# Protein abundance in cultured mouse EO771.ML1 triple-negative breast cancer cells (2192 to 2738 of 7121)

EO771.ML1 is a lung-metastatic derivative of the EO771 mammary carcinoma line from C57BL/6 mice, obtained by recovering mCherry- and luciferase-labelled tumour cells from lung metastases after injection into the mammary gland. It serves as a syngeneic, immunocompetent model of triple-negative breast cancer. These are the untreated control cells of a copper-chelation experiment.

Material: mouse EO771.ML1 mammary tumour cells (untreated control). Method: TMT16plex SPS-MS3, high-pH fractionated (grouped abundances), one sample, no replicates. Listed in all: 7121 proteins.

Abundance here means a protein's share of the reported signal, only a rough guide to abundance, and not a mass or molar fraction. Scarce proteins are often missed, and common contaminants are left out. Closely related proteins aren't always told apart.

• Impact — 0.013%
• Pgp — 0.013%
• Vars2 — 0.013%
• Dennd10 — 0.013%
• 2310022A10Rik — 0.013%
• Plekho2 — 0.013%
• Tbc1d5 — 0.013%
• Rbbp4 — 0.013%
• Atg16l1 — 0.013%
• Arhgef7 — 0.013%
• Stub1 — 0.013%
• Mphosph8 — 0.013%
• Lrch3 — 0.013%
• Pfdn6 — 0.013%
• Lrba — 0.013%
• Dmap1 — 0.013%
• Pdxk — 0.013%
• Toe1 — 0.013%
• Zwilch — 0.013%
• Kifap3 — 0.013%
• Nfat5 — 0.013%
• Dnajc2 — 0.013%
• Tgoln1 — 0.013%
• Tmem43 — 0.013%
• Mrps35 — 0.013%
• Ccnd1 — 0.013%
• Ndc1 — 0.013%
• Ptma — 0.013%
• Creld2 — 0.013%
• Ncor2 — 0.013%
• Hibch — 0.013%
• Nelfe — 0.013%
• Kif3a — 0.013%
• Saal1 — 0.013%
• Emg1 — 0.013%
• Vps39 — 0.013%
• Nqo2 — 0.013%
• Edc3 — 0.013%
• Tbc1d9b — 0.013%
• Cstb — 0.013%
• Axl — 0.013%
• Frmd6 — 0.013%
• Nisch — 0.013%
• Pfdn5 — 0.013%
• Slc1a4 — 0.013%
• Smpd2 — 0.013%
• Fam3c — 0.013%
• Mcur1 — 0.013%
• Vasp — 0.013%
• Tubb2a — 0.013%
• Src — 0.013%
• Itga7 — 0.013%
• B2m — 0.013%
• Sbds — 0.013%
• Slc16a3 — 0.013%
• Sntb2 — 0.013%
• Ppp2r1b — 0.013%
• Clptm1 — 0.013%
• Wdr73 — 0.013%
• Prim2 — 0.013%
• Smg7 — 0.013%
• Sod1 — 0.013%
• Stk24 — 0.013%
• Sirt2 — 0.013%
• Mrpl19 — 0.013%
• Fbxo21 — 0.013%
• Ddah1 — 0.013%
• Psmb5 — 0.013%
• Adam17 — 0.013%
• Cnp — 0.013%
• Sptlc2 — 0.013%
• Ciao1 — 0.013%
• Gdi1 — 0.013%
• Nol9 — 0.013%
• Sarnp — 0.013%
• Bcar1 — 0.013%
• Prosc — 0.013%
• Pura — 0.013%
• Scp2 — 0.013%
• Kif3b — 0.013%
• Sf1 — 0.013%
• Raf1 — 0.013%
• Taf4 — 0.013%
• Gtf2h1 — 0.013%
• Znf330 — 0.013%
• Fundc2 — 0.012%
• Dnajc3 — 0.012%
• Dlst — 0.012%
• Zranb2 — 0.012%
• U2af1 — 0.012%
• Dcp2 — 0.012%
• Grsf1 — 0.012%
• Fech — 0.012%
• Pdzd8 — 0.012%
• Ankmy2 — 0.012%
• Capn5 — 0.012%
• M6pr — 0.012%
• Ppp1r18 — 0.012%
• Sgo2a — 0.012%
• Fnta — 0.012%
• Mccc2 — 0.012%
• Sephs1 — 0.012%
• Madd — 0.012%
• Exosc7 — 0.012%
• Isg20l2 — 0.012%
• Sfxn1 — 0.012%
• Rpl31 — 0.012%
• Nup43 — 0.012%
• Nelfcd — 0.012%
• P4ha2 — 0.012%
• Bub1 — 0.012%
• Ppih — 0.012%
• Arhgap30 — 0.012%
• Ncapg2 — 0.012%
• Gtf2f1 — 0.012%
• Cog5 — 0.012%
• Galnt1 — 0.012%
• Rbbp5 — 0.012%
• Pold1 — 0.012%
• Mettl3 — 0.012%
• Zc3h14 — 0.012%
• Prpf3 — 0.012%
• Sub1 — 0.012%
• Galk1 — 0.012%
• Elp4 — 0.012%
• Rbm5 — 0.012%
• Pik3c3 — 0.012%
• Mtpap — 0.012%
• Sec61a2 — 0.012%
• Dpp9 — 0.012%
• Qsox2 — 0.012%
• Shq1 — 0.012%
• Cog4 — 0.012%
• Ube2z — 0.012%
• Abcd3 — 0.012%
• Snap23 — 0.012%
• Hjurp — 0.012%
• Chlsn — 0.012%
• Ddhd2 — 0.012%
• Zcchc8 — 0.012%
• Kti12 — 0.012%
• Gar1 — 0.012%
• Arl2 — 0.012%
• Ttc39b — 0.012%
• Pir — 0.012%
• Gstm1 — 0.012%
• Mrps26 — 0.012%
• Pdpk1 — 0.012%
• Parg — 0.012%
• Mapkapk2 — 0.012%
• Tbl1xr1 — 0.012%
• Slc6a6 — 0.012%
• Mri1 — 0.012%
• Pdk3 — 0.012%
• Rdh11 — 0.012%
• Rpl36a-ps1 — 0.012%
• Ube3c — 0.012%
• Pwp1 — 0.012%
• Rars2 — 0.012%
• Decr1 — 0.012%
• Rab9a — 0.012%
• Papss1 — 0.012%
• Arap1 — 0.012%
• Timm13 — 0.012%
• Ppp1cb — 0.012%
• Sc5d — 0.012%
• Mapk14 — 0.012%
• Washc1 — 0.012%
• Nek7 — 0.012%
• Myo7a — 0.012%
• Rtca — 0.012%
• Taf6 — 0.012%
• Tbl2 — 0.012%
• Rpusd2 — 0.012%
• Smarcal1 — 0.012%
• Rhox2e — 0.012%
• Hibadh — 0.012%
• Eif2b2 — 0.012%
• Tex2 — 0.012%
• Epn2 — 0.012%
• Micu1 — 0.012%
• Rpa3 — 0.012%
• Psmb2 — 0.012%
• Nup62 — 0.012%
• Faf1 — 0.012%
• Spg20 — 0.012%
• Ddx11 — 0.012%
• Nup88 — 0.012%
• Baz2a — 0.012%
• Tut1 — 0.012%
• Acbd6 — 0.012%
• Csnk1d — 0.012%
• Dock5 — 0.012%
• Cmpk1 — 0.012%
• Cert1 — 0.012%
• Phc2 — 0.012%
• Cpsf7 — 0.012%
• Lims1 — 0.012%
• Gabpa — 0.012%
• Ikbip — 0.012%
• Chchd3 — 0.012%
• Htt — 0.012%
• Acap2 — 0.012%
• Atp11b — 0.012%
• Tbc1d10a — 0.012%
• Gtpbp1 — 0.012%
• Rasa2 — 0.012%
• Lclat1 — 0.012%
• Dcakd — 0.012%
• Ptpn2 — 0.012%
• Med14 — 0.012%
• Crebbp — 0.012%
• Acap1 — 0.012%
• Map2k3 — 0.012%
• Cops7a — 0.012%
• Tfg — 0.012%
• Sun2 — 0.012%
• Stk4 — 0.012%
• Dcaf1 — 0.012%
• Kif14 — 0.012%
• Mpp5 — 0.012%
• Polr3b — 0.012%
• Atp5pd — 0.012%
• Grwd1 — 0.012%
• Cog6 — 0.012%
• Aldh16a1 — 0.012%
• Camsap2 — 0.012%
• Nop53 — 0.012%
• Znf148 — 0.012%
• Ccnt1 — 0.012%
• Hdac3 — 0.012%
• Nom1 — 0.012%
• Rsbn1 — 0.012%
• Vps33b — 0.012%
• Vps53 — 0.012%
• Ppme1 — 0.012%
• Plcg1 — 0.012%
• Hmga2 — 0.012%
• Ndufc2 — 0.012%
• Rfc3 — 0.012%
• Ubr7 — 0.012%
• Gli3 — 0.012%
• Nqo1 — 0.012%
• Ak1 — 0.012%
• Gpx4 — 0.012%
• Synj1 — 0.012%
• Plin2 — 0.012%
• Commd3 — 0.012%
• Shcbp1 — 0.012%
• Rrm2 — 0.012%
• Ints2 — 0.012%
• Cc2d1b — 0.012%
• Hm13 — 0.012%
• Mrm3 — 0.012%
• Syn1 — 0.012%
• Mad2l1 — 0.012%
• Pole — 0.012%
• Zfp326 — 0.012%
• Herc1 — 0.012%
• Tasor2 — 0.012%
• Dhrs7 — 0.012%
• Gon4l — 0.012%
• Eral1 — 0.012%
• Scaf4 — 0.012%
• Tsfm — 0.012%
• Ppan — 0.012%
• Scpep1 — 0.012%
• Brca1 — 0.012%
• Bphl — 0.012%
• Polr1g — 0.012%
• Atp1b3 — 0.012%
• Col4a2 — 0.012%
• Ate1 — 0.012%
• Nop16 — 0.012%
• Pus10 — 0.012%
• Kdm5a — 0.012%
• Cep192 — 0.012%
• Tap1 — 0.012%
• Kif1b — 0.012%
• Itpa — 0.012%
• Apmap — 0.012%
• Psmd4 — 0.012%
• Gk — 0.012%
• Prepl — 0.012%
• Dapk3 — 0.012%
• Orc3 — 0.012%
• Aaas — 0.012%
• Nelfb — 0.012%
• Map3k7 — 0.012%
• Nagpa — 0.012%
• Ufd1l — 0.012%
• Fis1 — 0.012%
• Magi1 — 0.012%
• Twf1 — 0.012%
• Mt2 — 0.012%
• Spag7 — 0.011%
• Cmss1 — 0.011%
• 2310021P13Rik — 0.011%
• Magi3 — 0.011%
• Thg1l — 0.011%
• Nucb1 — 0.011%
• Noa1 — 0.011%
• Prc1 — 0.011%
• Fmr1 — 0.011%
• Myl12b — 0.011%
• Pcyt1a — 0.011%
• Chd7 — 0.011%
• Ptrh2 — 0.011%
• Cdk2 — 0.011%
• Nsun5 — 0.011%
• Ubash3b — 0.011%
• Prpsap2 — 0.011%
• Zbtb8os — 0.011%
• Oat — 0.011%
• Casc3 — 0.011%
• Golph3 — 0.011%
• Prmt9 — 0.011%
• Csrp1 — 0.011%
• Vps41 — 0.011%
• Htatip2 — 0.011%
• Rufy1 — 0.011%
• Gja1 — 0.011%
• Trim26 — 0.011%
• Plk1 — 0.011%
• Ndufv1 — 0.011%
• Lypla2 — 0.011%
• Fen1 — 0.011%
• Cops6 — 0.011%
• Nt5c2 — 0.011%
• Numb — 0.011%
• Wasf2 — 0.011%
• Prdx5 — 0.011%
• Smtn — 0.011%
• Ttc13 — 0.011%
• Rin1 — 0.011%
• C4a — 0.011%
• Ctdspl2 — 0.011%
• Mrpl3 — 0.011%
• Chm — 0.011%
• Adam9 — 0.011%
• Aasdhppt — 0.011%
• Fnbp4 — 0.011%
• Incenp — 0.011%
• Osbpl8 — 0.011%
• Hexim1 — 0.011%
• Spast — 0.011%
• Hspa12b — 0.011%
• Pqbp1 — 0.011%
• Ddost — 0.011%
• Nbn — 0.011%
• Ndufv2 — 0.011%
• Appl1 — 0.011%
• Tbk1 — 0.011%
• Tex264 — 0.011%
• Ptpra — 0.011%
• Slc33a1 — 0.011%
• Dnpep — 0.011%
• Srsf11 — 0.011%
• Cav1 — 0.011%
• Tpd52 — 0.011%
• Tyms — 0.011%
• Armc8 — 0.011%
• Mtarc2 — 0.011%
• Ogfod1 — 0.011%
• Mcts1 — 0.011%
• Zmym2 — 0.011%
• Dus3l — 0.011%
• Zfp280d — 0.011%
• Fryl — 0.011%
• Uba5 — 0.011%
• Tcf20 — 0.011%
• Plxnd1 — 0.011%
• Akap8l — 0.011%
• Tsen34 — 0.011%
• Erlin2 — 0.011%
• Leng8 — 0.011%
• Znf281 — 0.011%
• Cisd1 — 0.011%
• Iqcb1 — 0.011%
• Pdha1 — 0.011%
• Ostf1 — 0.011%
• Cops7b — 0.011%
• Itpr1 — 0.011%
• Brcc3 — 0.011%
• Rnf214 — 0.011%
• Vps45 — 0.011%
• Klhl11 — 0.011%
• Inpp5b — 0.011%
• Cdca2 — 0.011%
• Stoml2 — 0.011%
• Gusb — 0.011%
• Klhl9 — 0.011%
• Ranbp9 — 0.011%
• Tars2 — 0.011%
• S100a6 — 0.011%
• Anp32e — 0.011%
• Map2k4 — 0.011%
• Ergic3 — 0.011%
• Tm9sf4 — 0.011%
• Mocs3 — 0.011%
• G3bp2 — 0.011%
• Arl1 — 0.011%
• Ppp2r5e — 0.011%
• Galnt2 — 0.011%
• Ptprj — 0.011%
• Slc30a1 — 0.011%
• Hdac6 — 0.011%
• Nudt5 — 0.011%
• Cers2 — 0.011%
• Rcn1 — 0.011%
• Mpp7 — 0.011%
• Celf1 — 0.011%
• Abi1 — 0.011%
• Vapb — 0.011%
• Tk1 — 0.011%
• Ube2e3 — 0.011%
• Rpf2 — 0.011%
• S100a10 — 0.011%
• Cetn3 — 0.011%
• Tbc1d4 — 0.011%
• Gcsh — 0.011%
• Dcun1d1 — 0.011%
• Phf14 — 0.011%
• Araf — 0.011%
• Tnrc6b — 0.011%
• Bcas2 — 0.011%
• Zmym1 — 0.011%
• Itgb2 — 0.011%
• Glb1 — 0.011%
• Mrps10 — 0.011%
• Hdgfl2 — 0.011%
• Mavs — 0.011%
• Cdk13 — 0.011%
• Dyrk1a — 0.011%
• Herc6 — 0.011%
• Poldip2 — 0.011%
• Pld3 — 0.011%
• Ythdf2 — 0.011%
• Rad18 — 0.011%
• Coro1b — 0.011%
• Pter — 0.011%
• Stim1 — 0.011%
• Rbm33 — 0.011%
• Sord — 0.011%
• Clns1a — 0.011%
• Vipas39 — 0.011%
• Fip1l1 — 0.011%
• Hp1bp3 — 0.011%
• Sin3b — 0.011%
• Trmt10c — 0.011%
• Serpinb6b — 0.011%
• Mcu — 0.011%
• Gpatch1 — 0.011%
• Exoc3 — 0.011%
• Prps1l3 — 0.011%
• Mindy3 — 0.011%
• Cep350 — 0.011%
• Ccdc25 — 0.011%
• Tmem209 — 0.011%
• Rnaseh2b — 0.011%
• Sec14l1 — 0.011%
• Wwp2 — 0.011%
• Gss — 0.011%
• Anapc7 — 0.011%
• Znf512 — 0.011%
• Srsf9 — 0.011%
• Tmed2 — 0.011%
• Ndufa13 — 0.011%
• Usf1 — 0.011%
• Ftl1 — 0.011%
• Nptn — 0.011%
• Hexb — 0.011%
• Dbt — 0.011%
• Col5a1 — 0.011%
• Tab1 — 0.011%
• Csnk2b — 0.011%
• Prph — 0.011%
• Akap2 — 0.011%
• Znfx1 — 0.011%
• Afg3l1 — 0.011%
• Wars2 — 0.011%
• Gmip — 0.011%
• Serpinb9 — 0.011%
• Exoc4 — 0.011%
• Ada — 0.011%
• Skp1a — 0.011%
• Sh3glb1 — 0.011%
• Cnot2 — 0.011%
• Sap30bp — 0.011%
• Nol6 — 0.011%
• Dhx35 — 0.011%
• Ptpn12 — 0.011%
• Commd7 — 0.011%
• Rexo2 — 0.011%
• Smap1 — 0.011%
• Carnmt1 — 0.011%
• Edf1 — 0.011%
• Trmt10a — 0.01%
• Adprs — 0.01%
• Trip6 — 0.01%
• Hccs — 0.01%
• Nt5e — 0.01%
• Hint1 — 0.01%
• Ecsit — 0.01%
• Rai1 — 0.01%
• Polr2e — 0.01%
• Ncdn — 0.01%
• Snx8 — 0.01%
• Chd2 — 0.01%
• Golga5 — 0.01%
• Slirp — 0.01%
• Prkci — 0.01%
• Epb41l5 — 0.01%
• Asap1 — 0.01%
• Pcyox1 — 0.01%
• Eci2 — 0.01%
• Cbx8 — 0.01%
• Mre11a — 0.01%
• Cpne2 — 0.01%
• Calcoco1 — 0.01%
• Mrpl12 — 0.01%
• Slc7a6 — 0.01%
• Ctps2 — 0.01%
• Bub3 — 0.01%
• Znf592 — 0.01%
• Cactin — 0.01%
• Fth1 — 0.01%
• Aldh7a1 — 0.01%
• A430005L14Rik — 0.01%
• Dnajc19 — 0.01%
• Camk2g — 0.01%
• Bckdhb — 0.01%
• Trmt2a — 0.01%
• Dynll2 — 0.01%
• Blvrb — 0.01%
• Wdr91 — 0.01%
• Cdk5 — 0.01%
• Rdh13 — 0.01%
• Chek1 — 0.01%
• Psmg2 — 0.01%
• Trub1 — 0.01%
• Spp1 — 0.01%
• Tm9sf2 — 0.01%
• Ptgr3 — 0.01%
• Pacs1 — 0.01%
• Srpk2 — 0.01%
• Rfc4 — 0.01%